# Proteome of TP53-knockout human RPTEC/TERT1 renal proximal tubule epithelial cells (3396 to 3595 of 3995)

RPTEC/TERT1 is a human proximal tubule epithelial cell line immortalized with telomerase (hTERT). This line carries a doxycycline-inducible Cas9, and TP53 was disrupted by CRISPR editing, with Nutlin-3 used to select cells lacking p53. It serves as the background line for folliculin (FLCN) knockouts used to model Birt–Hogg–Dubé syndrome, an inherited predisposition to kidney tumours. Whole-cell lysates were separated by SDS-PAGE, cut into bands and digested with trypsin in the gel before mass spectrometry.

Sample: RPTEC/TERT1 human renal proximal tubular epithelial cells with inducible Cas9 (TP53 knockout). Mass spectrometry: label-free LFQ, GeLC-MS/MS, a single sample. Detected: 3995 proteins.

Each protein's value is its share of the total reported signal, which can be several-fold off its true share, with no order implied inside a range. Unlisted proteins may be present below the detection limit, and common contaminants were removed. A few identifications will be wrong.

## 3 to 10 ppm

| Symbol | Name |
| --- | --- |
| AACS | Acetoacetyl-CoA synthetase |
| AAMDC | Mth938 domain-containing protein |
| AATF | Protein AATF |
| ABI2 | Abl interactor 2 |
| ACAP2/ACAP3 | Arf-GAP with coiled-coil, ANK repeat and PH domain-containing protein 2 |
| ADGRE5/ADGRE2 | Adhesion G protein-coupled receptor E5 |
| ALG1 | Chitobiosyldiphosphodolichol beta-mannosyltransferase |
| APBB2/APBB1 | Amyloid beta precursor protein binding family B member 2 |
| APOBEC3B/APOBEC3A | DNA dC->dU-editing enzyme APOBEC-3B |
| ARHGEF10 | Rho guanine nucleotide exchange factor 10 |
| ARL6IP6 | ADP-ribosylation factor-like protein 6-interacting protein 6 |
| ASH2L | Set1/Ash2 histone methyltransferase complex subunit ASH2 |
| ASMTL | Probable bifunctional dTTP/UTP pyrophosphatase/methyltransferase protein |
| B3GAT3 | Galactosylgalactosylxylosylprotein 3-beta-glucuronosyltransferase 3 |
| BABAM1 | BRISC and BRCA1-A complex member 1 |
| BAG5 | BAG family molecular chaperone regulator 5 |
| BLOC1S2 | Biogenesis of lysosome-related organelles complex 1 subunit 2 |
| BMP1/TLL2 | Bone morphogenetic protein 1 |
| BNIP3 | BCL2/adenovirus E1B 19 kDa protein-interacting protein 3 |
| CAMSAP2 | Calmodulin-regulated spectrin-associated protein 2 |
| CASP8 | Caspase-8 |
| CBS | Cystathionine beta-synthase |
| CCDC80 | Coiled-coil domain-containing protein 80 |
| CD58 | Lymphocyte function-associated antigen 3 |
| CD82 | CD82 antigen |
| CDC42EP1 | Cdc42 effector protein 1 |
| CDCA5 | Sororin |
| CFAP20 | Cilia- and flagella-associated protein 20 |
| CHCHD5 | Coiled-coil-helix-coiled-coil-helix domain-containing protein 5 |
| CLN5 | Bis(monoacylglycero)phosphate synthase CLN5 |
| CMBL | Carboxymethylenebutenolidase homolog |
| COG5 | Conserved oligomeric Golgi complex subunit 5 |
| COMMD5 | COMM domain-containing protein 5 |
| COMMD6 | COMM domain-containing protein 6 |
| CRLF3 | Cytokine receptor-like factor 3 |
| CRYBG1 | Beta/gamma crystallin domain-containing protein 1 |
| CRYL1 | Lambda-crystallin homolog |
| CSNK1D | Casein kinase I isoform delta |
| CSTF2T | Cleavage stimulation factor subunit 2 tau variant |
| CTCF | Transcriptional repressor CTCF |
| CTDSPL2 | CTD small phosphatase-like protein 2 |
| CUX1 | Homeobox protein cut-like 1 |
| CYP27A1 | Sterol 26-hydroxylase, mitochondrial |
| DDX3Y | ATP-dependent RNA helicase DDX3Y |
| DDX49 | Probable ATP-dependent RNA helicase DDX49 |
| DDX56 | Probable ATP-dependent RNA helicase DDX56 |
| DHRS4/DHRS4L1/DHRS4L2 | Dehydrogenase/reductase SDR family member 4 |
| DNAAF5 | Dynein axonemal assembly factor 5 |
| DUSP12 | Dual specificity protein phosphatase 12 |
| EARS2 | Nondiscriminating glutamyl-tRNA synthetase EARS2, mitochondrial |
| ECSIT | Evolutionarily conserved signaling intermediate in Toll pathway, mitochondrial |
| EHMT1 | Histone-lysine N-methyltransferase EHMT1 |
| EIF1AY | Eukaryotic translation initiation factor 1A, Y-chromosomal |
| ELP3 | Elongator complex protein 3 |
| EP400 | E1A-binding protein p400 |
| EPN2 | Epsin-2 |
| ERCC2 | General transcription and DNA repair factor IIH helicase subunit XPD |
| ERCC6L | DNA excision repair protein ERCC-6-like |
| FAT1 | Protocadherin Fat 1 |
| FDX1 | Adrenodoxin, mitochondrial |
| FER | Tyrosine-protein kinase Fer |
| FHOD1 | FH1/FH2 domain-containing protein 1 |
| FMNL1 | Formin-like protein 1 |
| FRG1 | Protein FRG1 |
| FTSJ1 | tRNA (cytidine(32)/guanosine(34)-2'-O)-methyltransferase |
| GATD1 | Glutamine amidotransferase-like class 1 domain-containing protein 1 |
| GLRX5 | Glutaredoxin-related protein 5, mitochondrial |
| GNE | Bifunctional UDP-N-acetylglucosamine 2-epimerase/N-acetylmannosamine kinase |
| GPD2 | Glycerol-3-phosphate dehydrogenase, mitochondrial |
| GTF3C1 | General transcription factor 3C polypeptide 1 |
| GTF3C2 | General transcription factor 3C polypeptide 2 |
| GTPBP10 | GTP-binding protein 10 |
| H1-0 | Histone H1.0 |
| HGH1 | Protein HGH1 homolog |
| HIRIP3 | HIRA-interacting protein 3 |
| HSPA14 | Heat shock 70 kDa protein 14 |
| IPO13 | Importin-13 |
| IWS1 | Protein IWS1 homolog |
| KIF18B | Kinesin-like protein KIF18B |
| KIF1B | Kinesin-like protein KIF1B |
| KMT2A | Histone-lysine N-methyltransferase 2A |
| KNL1 | Outer kinetochore KNL1 complex subunit KNL1 |
| KNSTRN | Small kinetochore-associated protein |
| KRT7 | Keratin, type II cytoskeletal 7 |
| LCMT1 | Leucine carboxyl methyltransferase 1 |
| LRCH1 | Leucine-rich repeat and calponin homology domain-containing protein 1 |
| LRCH3 | DISP complex protein LRCH3 |
| LSG1 | Large subunit GTPase 1 homolog |
| LSM1 | U6 snRNA-associated Sm-like protein LSm1 |
| LSM12 | Protein LSM12 |
| LTN1 | E3 ubiquitin-protein ligase listerin |
| METTL1 | tRNA (guanine-N(7)-)-methyltransferase |
| MLH1 | DNA mismatch repair protein Mlh1 |
| MRPL21 | Large ribosomal subunit protein bL21m |
| MRPL28 | Large ribosomal subunit protein bL28m |
| MRPS25 | Small ribosomal subunit protein mS25 |
| MRPS5 | Small ribosomal subunit protein uS5m |
| MYO5A | Unconventional myosin-Va |
| NAPRT | Nicotinate phosphoribosyltransferase |
| NCAPG2 | Condensin-2 complex subunit G2 |
| NCAPH2 | Condensin-2 complex subunit H2 |
| NDUFAB1 | Acyl carrier protein, mitochondrial |
| NDUFAF3 | NADH dehydrogenase [ubiquinone] 1 alpha subcomplex assembly factor 3 |
| NEK9/MACROH2A2 | Serine/threonine-protein kinase Nek9 |
| NELFCD | Negative elongation factor C/D |
| NFS1 | Cysteine desulfurase |
| NIP7 | 60S ribosome subunit biogenesis protein NIP7 homolog |
| NMD3 | 60S ribosomal export protein NMD3 |
| NOL7 | U3 small nucleolar RNA-associated protein NOL7 |
| NOL9 | Polynucleotide 5'-hydroxyl-kinase NOL9 |
| NOP10 | H/ACA ribonucleoprotein complex subunit 3 |
| NSA2 | Ribosome biogenesis protein NSA2 homolog |
| NT5C | 5'(3')-deoxyribonucleotidase, cytosolic type |
| NT5C3A | Cytosolic 5'-nucleotidase 3A |
| NT5DC2 | 5'-nucleotidase domain-containing protein 2 |
| NXT1/NXT2 | NTF2-related export protein 1 |
| OARD1 | ADP-ribose glycohydrolase OARD1 |
| ORC4 | Origin recognition complex subunit 4 |
| PDLIM2 | PDZ and LIM domain protein 2 |
| PDZK1/PDZK1P1 | Na(+)/H(+) exchange regulatory cofactor NHE-RF3 |
| PHC2 | Polyhomeotic-like protein 2 |
| PHF3 | PHD finger protein 3 |
| PHIP | PH-interacting protein |
| PIK3R4 | Phosphoinositide 3-kinase regulatory subunit 4 |
| PLEK2 | Pleckstrin-2 |
| POLE | DNA polymerase epsilon catalytic subunit A |
| POLR1E | DNA-directed RNA polymerase I subunit RPA49 |
| PPP2R1B | Serine/threonine-protein phosphatase 2A 65 kDa regulatory subunit A beta isoform |
| PPP2R3A/PPP2R3B | Serine/threonine-protein phosphatase 2A regulatory subunit B'' subunit alpha |
| PPP4R2 | Serine/threonine-protein phosphatase 4 regulatory subunit 2 |
| PRKAB1/PRKAB2 | 5'-AMP-activated protein kinase subunit beta-1 |
| PRRC2B | Protein PRRC2B |
| RAB11FIP5 | Rab11 family-interacting protein 5 |
| RABL3 | Rab-like protein 3 |
| RBBP6 | E3 ubiquitin-protein ligase RBBP6 |
| RBM33 | RNA-binding protein 33 |
| RBM34 | RNA-binding protein 34 |
| RFX1 | MHC class II regulatory factor RFX1 |
| RICTOR | Rapamycin-insensitive companion of mTOR |
| RING1 | E3 ubiquitin-protein ligase RING1 |
| RIOX2 | Ribosomal oxygenase 2 |
| RRP8 | Ribosomal RNA-processing protein 8 |
| RSBN1 | Lysine-specific demethylase 9 |
| SCAF1 | Splicing factor, arginine/serine-rich 19 |
| SCO2 | Protein SCO2 homolog, mitochondrial |
| SELENOT | Thioredoxin reductase-like selenoprotein T |
| SHISA2 | Protein shisa-2 homolog |
| SLC4A7 | Sodium bicarbonate cotransporter 3 |
| SMC6 | Structural maintenance of chromosomes protein 6 |
| SNRNP27 | U4/U6.U5 small nuclear ribonucleoprotein 27 kDa protein |
| SNRPG/SNRPGP15 | Small nuclear ribonucleoprotein G |
| SNTB2 | Beta-2-syntrophin |
| SNX4 | Sorting nexin-4 |
| SP100 | Nuclear autoantigen Sp-100 |
| SRA1 | Steroid receptor RNA activator 1 |
| SSNA1 | Microtubule nucleation factor SSNA1 |
| STAG1 | Cohesin subunit SA-1 |
| STAG2 | Cohesin subunit SA-2 |
| STK3 | Serine/threonine-protein kinase 3 |
| STX18 | Syntaxin-18 |
| TACSTD2 | Tumor-associated calcium signal transducer 2 |
| TBXAS1 | Thromboxane-A synthase |
| TERF2 | Telomeric repeat-binding factor 2 |
| TERF2IP | Telomeric repeat-binding factor 2-interacting protein 1 |
| TIMM22 | Mitochondrial import inner membrane translocase subunit Tim22 |
| TMEM163 | Transmembrane protein 163 |
| TNFAIP8 | Tumor necrosis factor alpha-induced protein 8 |
| TOR1A | Torsin-1A |
| TOX4/TOX/TOX3 | TOX high mobility group box family member 4 |
| TP53RK | EKC/KEOPS complex subunit TP53RK |
| TRAPPC11 | Trafficking protein particle complex subunit 11 |
| TRAPPC5 | Trafficking protein particle complex subunit 5 |
| TSC22D2 | TSC22 domain family protein 2 |
| TTC27 | Tetratricopeptide repeat protein 27 |
| TTF2 | Transcription termination factor 2 |
| UBA5 | Ubiquitin-like modifier-activating enzyme 5 |
| UBE2H | Ubiquitin-conjugating enzyme E2 H |
| UBE4A | Ubiquitin conjugation factor E4 A |
| UGT8 | 2-hydroxyacylsphingosine 1-beta-galactosyltransferase |
| UHRF2 | E3 ubiquitin-protein ligase UHRF2 |
| UPF2 | Regulator of nonsense transcripts 2 |
| UQCC1 | Ubiquinol-cytochrome c reductase complex assembly factor 1 |
| UQCC4 | Ubiquinol-cytochrome c reductase complex assembly factor 4 |
| USP48 | Ubiquitin carboxyl-terminal hydrolase 48 |
| UTP25 | U3 small nucleolar RNA-associated protein 25 homolog |
| UTP6 | U3 small nucleolar RNA-associated protein 6 homolog |
| UXS1 | UDP-glucuronic acid decarboxylase 1 |
| VPS28 | Vacuolar protein sorting-associated protein 28 homolog |
| VPS33A | Vacuolar protein sorting-associated protein 33A |
| WAPL | Wings apart-like protein homolog |
| WDR46 | WD repeat-containing protein 46 |
| WDR74 | WD repeat-containing protein 74 |
| WWC2 | Protein WWC2 |
| XPC | DNA repair protein complementing XP-C cells |
| XPO4 | Exportin-4 |
| YIPF4 | Protein YIPF4 |
| YY1/ZFP42 | Transcriptional repressor protein YY1 |
| ZHX3 | Zinc fingers and homeoboxes protein 3 |
| ZNF148 | Zinc finger protein 148 |
| ZNF22 | Zinc finger protein 22 |